Title: Caenorhabditis elegans Ubiquitin fusion degradation protein 3 homolog (ufd-3)

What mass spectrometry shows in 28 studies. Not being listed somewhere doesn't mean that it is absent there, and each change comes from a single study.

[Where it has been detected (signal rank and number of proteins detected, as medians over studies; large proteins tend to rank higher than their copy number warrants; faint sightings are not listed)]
embryo	rank 360 of 1900 (1 study)
dauer larva	rank 870 of 3100 (1 study)
larva	rank 1000 of 3300 (1 study)
whole animal	rank 1300 of 4700 (4 studies, 850 to 1600)
whole organism	rank 1500 of 4100 (6 studies, 1100 to 1700)
young adult	rank 1700 of 5200 (2 studies, 1600 to 1800)
whole body	rank 1800 of 5100 (9 studies, middle half 710 to 2300)
gravid adult	rank 1400 of 3400 (1 study)
L4 larva	rank 2600 of 6000 (1 study)
gonad	rank 1900 of 2700 (1 study)

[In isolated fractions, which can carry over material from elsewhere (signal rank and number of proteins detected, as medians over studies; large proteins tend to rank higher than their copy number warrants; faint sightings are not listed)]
whole-animal lysate, insoluble fraction	rank 640 of 2700 (1 study)
whole-animal lysate, soluble fraction	rank 910 of 4000 (1 study)

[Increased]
adult day 10 vs adult day 1 [single whole adult Caenorhabditis elegans worms]: 1.6× (n=10)
UV-B (60 mJ/cm2, 6 h) vs mock treatment [whole L1 larvae of Caenorhabditis elegans (wild type N2)]: 1.7× (n=5)
day 15 vs day 1 of adulthood, wild type [whole adult C. elegans worms]: 1.5× (n=4)

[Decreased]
ufd-3 mutant vs wild type [whole Caenorhabditis elegans worms]: 32× (n=3)
daf-2(e1370) vs wild type, both at day 15 of adulthood [whole adult C. elegans worms]: 1.8× (n=4)